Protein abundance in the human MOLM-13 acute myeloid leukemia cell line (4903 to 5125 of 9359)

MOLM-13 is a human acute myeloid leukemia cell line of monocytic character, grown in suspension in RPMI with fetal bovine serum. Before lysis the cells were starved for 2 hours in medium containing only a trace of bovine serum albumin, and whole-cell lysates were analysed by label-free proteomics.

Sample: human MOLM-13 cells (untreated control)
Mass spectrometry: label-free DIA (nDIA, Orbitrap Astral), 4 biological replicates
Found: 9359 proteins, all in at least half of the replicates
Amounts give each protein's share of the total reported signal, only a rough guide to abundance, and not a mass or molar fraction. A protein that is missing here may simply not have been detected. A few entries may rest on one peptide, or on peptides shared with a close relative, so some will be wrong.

MIS12 – Protein MIS12 homolog [Q9H081] [18 ppm]
SYTL1 – Synaptotagmin-like protein 1 [Q8IYJ3] [18 ppm]
SKP2 – S-phase kinase-associated protein 2 [Q13309] [18 ppm]
IQGAP3 – Ras GTPase-activating-like protein IQGAP3 [Q86VI3] [18 ppm]
CSTA – Cystatin-A [P01040] [18 ppm]
GSDME – Gasdermin-E [O60443] [18 ppm]
CHML – Rab proteins geranylgeranyltransferase component A 2 [P26374] [18 ppm]
MT-CO3 – Cytochrome c oxidase subunit 3 [P00414] [18 ppm]
CYB5R4 – Cytochrome b5 reductase 4 [Q7L1T6] [18 ppm]
ISCA1 – Iron-sulfur cluster assembly 1 homolog, mitochondrial [Q9BUE6] [18 ppm]
SURF2 – Surfeit locus protein 2 [Q15527] [18 ppm]
PHRF1 – PHD and RING finger domain-containing protein 1 [Q9P1Y6] [18 ppm]
FAM120B – Constitutive coactivator of peroxisome proliferator-activated receptor gamma [Q96EK7] [18 ppm]
CRLF3 – Cytokine receptor-like factor 3 [Q8IUI8] [18 ppm]
CDC34 – Ubiquitin-conjugating enzyme E2 R1 [P49427] [18 ppm]
POLR3F – DNA-directed RNA polymerase III subunit RPC6 [Q9H1D9] [18 ppm]
RIOK2 – Serine/threonine-protein kinase RIO2 [Q9BVS4] [18 ppm]
HMG20B – SWI/SNF-related matrix-associated actin-dependent regulator of chromatin subfamily E member 1-related [Q9P0W2] [18 ppm]
CHM – Rab proteins geranylgeranyltransferase component A 1 [P24386] [18 ppm]
AP3M2 – AP-3 complex subunit mu-2 [P53677] [18 ppm]
DNM1 – Dynamin-1 [Q05193] [18 ppm]
LIG4 – DNA ligase 4 [P49917] [18 ppm]
SPG7 – Mitochondrial inner membrane m-AAA protease component paraplegin [Q9UQ90] [18 ppm]
STAG3 – Cohesin subunit SA-3 [Q9UJ98] [18 ppm]
SETD1A – Histone-lysine N-methyltransferase SETD1A [O15047] [18 ppm]
SELENOF – Selenoprotein F [O60613] [18 ppm]
EPG5 – Ectopic P granules protein 5 homolog [Q9HCE0] [18 ppm]
TENT4B – Terminal nucleotidyltransferase 4B [Q8NDF8] [18 ppm]
SELENOT – Thioredoxin reductase-like selenoprotein T [P62341] [18 ppm]
RXRA – Retinoic acid receptor RXR-alpha [P19793] [18 ppm]
SLC12A4 – Solute carrier family 12 member 4 [Q9UP95] [18 ppm]
METTL9 – Protein-L-histidine N-pros-methyltransferase [Q9H1A3] [18 ppm]
TSC2 – Tuberin [P49815] [18 ppm]
SETD2 – Histone-lysine N-methyltransferase SETD2 [Q9BYW2] [18 ppm]
MBD1 – Methyl-CpG-binding domain protein 1 [Q9UIS9] [18 ppm]
TJP2 – Tight junction protein 2 [Q9UDY2] [18 ppm]
GSTCD – Glutathione S-transferase C-terminal domain-containing protein [Q8NEC7] [18 ppm]
ATP9B – Probable phospholipid-transporting ATPase IIB [O43861] [18 ppm]
TMEM131 – Transmembrane protein 131 [Q92545] [18 ppm]
KTI12 – Protein KTI12 homolog [Q96EK9] [18 ppm]
TMEM230 – Transmembrane protein 230 [Q96A57] [18 ppm]
HDDC3 – Guanosine-3',5'-bis(diphosphate) 3'-pyrophosphohydrolase MESH1 [Q8N4P3] [18 ppm]
SH2D4A – SH2 domain-containing protein 4A [Q9H788] [18 ppm]
UNC93B1 – Protein unc-93 homolog B1 [Q9H1C4] [18 ppm]
PTGR2 – Prostaglandin reductase 2 [Q8N8N7] [18 ppm]
ZFPL1 – Zinc finger protein-like 1 [O95159] [18 ppm]
CUEDC2 – CUE domain-containing protein 2 [Q9H467] [18 ppm]
ZNF140 – Zinc finger protein 140 [P52738] [18 ppm]
PDSS2 – All trans-polyprenyl-diphosphate synthase PDSS2 [Q86YH6] [18 ppm]
RECQL4 – ATP-dependent DNA helicase Q4 [O94761] [18 ppm]
TAF7 – Transcription initiation factor TFIID subunit 7 [Q15545] [18 ppm]
CPNE2 – Copine-2 [Q96FN4] [18 ppm]
CANT1 – Soluble calcium-activated nucleotidase 1 [Q8WVQ1] [18 ppm]
TRIP10 – Cdc42-interacting protein 4 [Q15642] [18 ppm]
MAPK4 – Mitogen-activated protein kinase 4 [P31152] [18 ppm]
TMTC3 – Protein O-mannosyl-transferase TMTC3 [Q6ZXV5] [18 ppm]
IFITM3 – Interferon-induced transmembrane protein 3 [Q01628] [18 ppm]
VARS2 – Valine--tRNA ligase, mitochondrial [Q5ST30] [18 ppm]
METTL15 – 12S rRNA N(4)-cytidine methyltransferase METTL15 [A6NJ78] [18 ppm]
MZT2A – Mitotic-spindle organizing protein 2A [Q6P582] [18 ppm]
HGSNAT – Heparan-alpha-glucosaminide N-acetyltransferase [Q68CP4] [18 ppm]
ITPR2 – Inositol 1,4,5-trisphosphate-gated calcium channel ITPR2 [Q14571] [18 ppm]
RDH10 – Retinol dehydrogenase 10 [Q8IZV5] [18 ppm]
FBXO30 – F-box only protein 30 [Q8TB52] [18 ppm]
ELOA – Elongin-A [Q14241] [18 ppm]
PALS1 – Protein PALS1 [Q8N3R9] [18 ppm]
NAA16 – N-alpha-acetyltransferase 16, NatA auxiliary subunit [Q6N069] [18 ppm]
KDSR – 3-ketodihydrosphingosine reductase [Q06136] [18 ppm]
RGS20 – Regulator of G-protein signaling 20 [O76081] [18 ppm]
PDF – Peptide deformylase, mitochondrial [Q9HBH1] [18 ppm]
TEFM – Transcription elongation factor, mitochondrial [Q96QE5] [18 ppm]
ARL15 – ADP-ribosylation factor-like protein 15 [Q9NXU5] [18 ppm]
KATNB1 – Katanin p80 WD40 repeat-containing subunit B1 [Q9BVA0] [18 ppm]
PAPOLB – Poly(A) polymerase beta [Q9NRJ5] [17 ppm]
STRN4 – Striatin-4 [Q9NRL3] [17 ppm]
SCARB2 – Lysosome membrane protein 2 [Q14108] [17 ppm]
VPS72 – Vacuolar protein sorting-associated protein 72 homolog [Q15906] [17 ppm]
CIZ1 – Cip1-interacting zinc finger protein [Q9ULV3] [17 ppm]
MTERF3 – Transcription termination factor 3, mitochondrial [Q96E29] [17 ppm]
CETN1 – Centrin-1 [Q12798] [17 ppm]
NME2P1 – Putative nucleoside diphosphate kinase [O60361] [17 ppm]
MED10 – Mediator of RNA polymerase II transcription subunit 10 [Q9BTT4] [17 ppm]
GTF2A1 – Transcription initiation factor IIA subunit 1 [P52655] [17 ppm]
INO80 – Chromatin-remodeling ATPase INO80 [Q9ULG1] [17 ppm]
BLOC1S3 – Biogenesis of lysosome-related organelles complex 1 subunit 3 [Q6QNY0] [17 ppm]
ACTR8 – Actin-related protein 8 [Q9H981] [17 ppm]
SPNS1 – Protein spinster homolog 1 [Q9H2V7] [17 ppm]
RPP25 – Ribonuclease P protein subunit p25 [Q9BUL9] [17 ppm]
KYAT1 – Kynurenine--oxoglutarate transaminase 1 [Q16773] [17 ppm]
CCDC59 – Thyroid transcription factor 1-associated protein 26 [Q9P031] [17 ppm]
SYNJ1 – Synaptojanin-1 [O43426] [17 ppm]
FOSL2 – Fos-related antigen 2 [P15408] [17 ppm]
DYM – Dymeclin [Q7RTS9] [17 ppm]
LMBR1 – Limb region 1 protein homolog [Q8WVP7] [17 ppm]
CD74 – HLA class II histocompatibility antigen gamma chain [P04233] [17 ppm]
BRAF – Serine/threonine-protein kinase B-raf [P15056] [17 ppm]
RALGAPB – Ral GTPase-activating protein subunit beta [Q86X10] [17 ppm]
HNMT – Histamine N-methyltransferase [P50135] [17 ppm]
MAP4K5 – Mitogen-activated protein kinase kinase kinase kinase 5 [Q9Y4K4] [17 ppm]
CRBN – Protein cereblon [Q96SW2] [17 ppm]
TYK2 – Non-receptor tyrosine-protein kinase TYK2 [P29597] [17 ppm]
TRIAP1 – TP53-regulated inhibitor of apoptosis 1 [O43715] [17 ppm]
KIF16B – Kinesin-like protein KIF16B [Q96L93] [17 ppm]
CUL7 – Cullin-7 [Q14999] [17 ppm]
SLC67A1 – Solute carrier family 67 member A1 [Q96BI1] [17 ppm]
SMC5 – Structural maintenance of chromosomes protein 5 [Q8IY18] [17 ppm]
GAN – Gigaxonin [Q9H2C0] [17 ppm]
SDF2 – Stromal cell-derived factor 2 [Q99470] [17 ppm]
MAZ – Myc-associated zinc finger protein [P56270] [17 ppm]
MIOS – GATOR2 complex protein MIOS [Q9NXC5] [17 ppm]
ANKRD28 – Serine/threonine-protein phosphatase 6 regulatory ankyrin repeat subunit A [O15084] [17 ppm]
ZDHHC3 – Palmitoyltransferase ZDHHC3 [Q9NYG2] [17 ppm]
RNF14 – E3 ubiquitin-protein ligase RNF14 [Q9UBS8] [17 ppm]
MED31 – Mediator of RNA polymerase II transcription subunit 31 [Q9Y3C7] [17 ppm]
NLRP3 – NACHT, LRR and PYD domains-containing protein 3 [Q96P20] [17 ppm]
PXMP2 – Peroxisomal membrane protein 2 [Q9NR77] [17 ppm]
FRY – Protein furry homolog [Q5TBA9] [17 ppm]
TSEN54 – tRNA-splicing endonuclease subunit Sen54 [Q7Z6J9] [17 ppm]
SMAD1 – Mothers against decapentaplegic homolog 1 [Q15797] [17 ppm]
PIR – Pirin [O00625] [17 ppm]
WRN – Bifunctional 3'-5' exonuclease/ATP-dependent helicase WRN [Q14191] [17 ppm]
MEST – Mesoderm-specific transcript homolog protein [Q5EB52] [17 ppm]
MED18 – Mediator of RNA polymerase II transcription subunit 18 [Q9BUE0] [17 ppm]
KIAA0930 – Uncharacterized protein KIAA0930 [Q6ICG6] [17 ppm]
LIX1L – LIX1-like protein [Q8IVB5] [17 ppm]
NCOA6 – Nuclear receptor coactivator 6 [Q14686] [17 ppm]
SC5D – Lathosterol oxidase [O75845] [17 ppm]
DPAGT1 – UDP-N-acetylglucosamine--dolichyl-phosphate N-acetylglucosaminephosphotransferase [Q9H3H5] [17 ppm]
TBCEL – Tubulin-specific chaperone cofactor E-like protein [Q5QJ74] [17 ppm]
ABCC3 – ATP-binding cassette sub-family C member 3 [O15438] [17 ppm]
GCFC2 – Intron Large complex component GCFC2 [P16383] [17 ppm]
SNUPN – Snurportin-1 [O95149] [17 ppm]
RUSF1 – RUS family member 1 [Q96GQ5] [17 ppm]
KIAA1143 – Uncharacterized protein KIAA1143 [Q96AT1] [17 ppm]
TRIM27 – Zinc finger protein RFP [P14373] [17 ppm]
RRAGC – Ras-related GTP-binding protein C [Q9HB90] [17 ppm]
ITPR3 – Inositol 1,4,5-trisphosphate-gated calcium channel ITPR3 [Q14573] [17 ppm]
PRPF40B – Pre-mRNA-processing factor 40 homolog B [Q6NWY9] [17 ppm]
MAP3K7 – Mitogen-activated protein kinase kinase kinase 7 [O43318] [17 ppm]
CRACR2A – EF-hand calcium-binding domain-containing protein 4B [Q9BSW2] [17 ppm]
ID1 – DNA-binding protein inhibitor ID-1 [P41134] [17 ppm]
SUN1 – SUN domain-containing protein 1 [O94901] [17 ppm]
DMXL1 – DmX-like protein 1 [Q9Y485] [17 ppm]
REEP3 – Receptor expression-enhancing protein 3 [Q6NUK4] [17 ppm]
ATRX – Transcriptional regulator ATRX [P46100] [17 ppm]
CHCHD7 – Coiled-coil-helix-coiled-coil-helix domain-containing protein 7 [Q9BUK0] [17 ppm]
WASL – Actin nucleation-promoting factor WASL [O00401] [17 ppm]
SLC25A17 – Peroxisomal membrane protein PMP34 [O43808] [17 ppm]
CHPF2 – Chondroitin sulfate glucuronyltransferase [Q9P2E5] [17 ppm]
MED29 – Mediator of RNA polymerase II transcription subunit 29 [Q9NX70] [17 ppm]
ALDH3B1 – Aldehyde dehydrogenase family 3 member B1 [P43353] [17 ppm]
MAP3K2 – Mitogen-activated protein kinase kinase kinase 2 [Q9Y2U5] [17 ppm]
GOLGA8M – Golgin subfamily A member 8M [H3BSY2] [17 ppm]
TRIM72 – Tripartite motif-containing protein 72 [Q6ZMU5] [17 ppm]
LDLRAP1 – Low density lipoprotein receptor adapter protein 1 [Q5SW96] [17 ppm]
CFD – Complement factor D [P00746] [17 ppm]
SCAMP4 – Secretory carrier-associated membrane protein 4 [Q969E2] [17 ppm]
SRXN1 – Sulfiredoxin-1 [Q9BYN0] [17 ppm]
KDM4B – Lysine-specific demethylase 4B [O94953] [17 ppm]
CEP85 – Centrosomal protein of 85 kDa [Q6P2H3] [17 ppm]
NCAPH2 – Condensin-2 complex subunit H2 [Q6IBW4] [17 ppm]
WDR47 – WD repeat-containing protein 47 [O94967] [17 ppm]
MICU2 – Calcium uptake protein 2, mitochondrial [Q8IYU8] [17 ppm]
ZNHIT6 – Box C/D snoRNA protein 1 [Q9NWK9] [17 ppm]
ANXA13 – Annexin A13 [P27216] [17 ppm]
IRAK1 – Interleukin-1 receptor-associated kinase 1 [P51617] [17 ppm]
MYBL1 – Myb-related protein A [P10243] [17 ppm]
KCTD16 – BTB/POZ domain-containing protein KCTD16 [Q68DU8] [17 ppm]
SMG9 – Nonsense-mediated mRNA decay factor SMG9 [Q9H0W8] [17 ppm]
DGKZ – Diacylglycerol kinase zeta [Q13574] [17 ppm]
CALCOCO2 – Calcium-binding and coiled-coil domain-containing protein 2 [Q13137] [17 ppm]
PRPF39 – Pre-mRNA-processing factor 39 [Q86UA1] [17 ppm]
EHBP1L1 – EH domain-binding protein 1-like protein 1 [Q8N3D4] [17 ppm]
GPATCH1 – G patch domain-containing protein 1 [Q9BRR8] [17 ppm]
NOA1 – Nitric oxide-associated protein 1 [Q8NC60] [17 ppm]
MPV17L2 – Mpv17-like protein 2 [Q567V2] [17 ppm]
MYO6 – Unconventional myosin-VI [Q9UM54] [17 ppm]
CERS6 – Ceramide synthase 6 [Q6ZMG9] [17 ppm]
AKT1S1 – Proline-rich AKT1 substrate 1 [Q96B36] [17 ppm]
PXN – Paxillin [P49023] [17 ppm]
SELENOK – Selenoprotein K [Q9Y6D0] [17 ppm]
CHAC2 – Glutathione-specific gamma-glutamylcyclotransferase 2 [Q8WUX2] [17 ppm]
EEF1AKMT4 – EEF1A lysine methyltransferase 4 [P0DPD7] [17 ppm]
PRRC2B – Protein PRRC2B [Q5JSZ5] [17 ppm]
TMEM38B – Trimeric intracellular cation channel type B [Q9NVV0] [17 ppm]
LRRC8A – Volume-regulated anion channel subunit LRRC8A [Q8IWT6] [17 ppm]
GSTM3 – Glutathione S-transferase Mu 3 [P21266] [17 ppm]
PCBP3 – Poly(rC)-binding protein 3 [P57721] [17 ppm]
DGKA – Diacylglycerol kinase alpha [P23743] [17 ppm]
MED27 – Mediator of RNA polymerase II transcription subunit 27 [Q6P2C8] [17 ppm]
AGTPBP1 – Cytosolic carboxypeptidase 1 [Q9UPW5] [17 ppm]
LRRC15 – Leucine-rich repeat-containing protein 15 [Q8TF66] [17 ppm]
DPYD – Dihydropyrimidine dehydrogenase [NADP(+)] [Q12882] [17 ppm]
EP300 – Histone acetyltransferase p300 [Q09472] [17 ppm]
CDS2 – Phosphatidate cytidylyltransferase 2 [O95674] [17 ppm]
NECAP1 – Adaptin ear-binding coat-associated protein 1 [Q8NC96] [17 ppm]
ATP2C1 – Calcium-transporting ATPase type 2C member 1 [P98194] [17 ppm]
SHCBP1 – SHC SH2 domain-binding protein 1 [Q8NEM2] [17 ppm]
SP3 – Transcription factor Sp3 [Q02447] [17 ppm]
ECI2 – Enoyl-CoA delta isomerase 2 [O75521] [17 ppm]
IFITM2 – Interferon-induced transmembrane protein 2 [Q01629] [17 ppm]
PBX2 – Pre-B-cell leukemia transcription factor 2 [P40425] [17 ppm]
ABCD1 – ATP-binding cassette sub-family D member 1 [P33897] [17 ppm]
NBEAL2 – Neurobeachin-like protein 2 [Q6ZNJ1] [17 ppm]
RSBN1 – Lysine-specific demethylase 9 [Q5VWQ0] [17 ppm]
SMG6 – Telomerase-binding protein EST1A [Q86US8] [17 ppm]
RAD51C – DNA repair protein RAD51 homolog 3 [O43502] [17 ppm]
MICU1 – Calcium uptake protein 1, mitochondrial [Q9BPX6] [17 ppm]
ACAD10 – Acyl-CoA dehydrogenase family member 10 [Q6JQN1] [17 ppm]
KDM5C – Lysine-specific demethylase 5C [P41229] [17 ppm]
GIPC1 – PDZ domain-containing protein GIPC1 [O14908] [17 ppm]
PITPNC1 – Cytoplasmic phosphatidylinositol transfer protein 1 [Q9UKF7] [17 ppm]
RPAP1 – RNA polymerase II-associated protein 1 [Q9BWH6] [17 ppm]
NSL1 – Kinetochore-associated protein NSL1 homolog [Q96IY1] [17 ppm]
VAMP2 – Vesicle-associated membrane protein 2 [P63027] [17 ppm]
SNX8 – Sorting nexin-8 [Q9Y5X2] [17 ppm]
ATG101 – Autophagy-related protein 101 [Q9BSB4] [17 ppm]
TRIM65 – E3 ubiquitin-protein ligase TRIM65 [Q6PJ69] [16 ppm]
SYNE2 – Nesprin-2 [Q8WXH0] [16 ppm]
MRPL54 – Large ribosomal subunit protein mL54 [Q6P161] [16 ppm]
SPPL2B – Signal peptide peptidase-like 2B [Q8TCT7] [16 ppm]
TOP3A – DNA topoisomerase 3-alpha [Q13472] [16 ppm]
REPIN1 – DNA-binding protein REPIN1 [Q9BWE0] [16 ppm]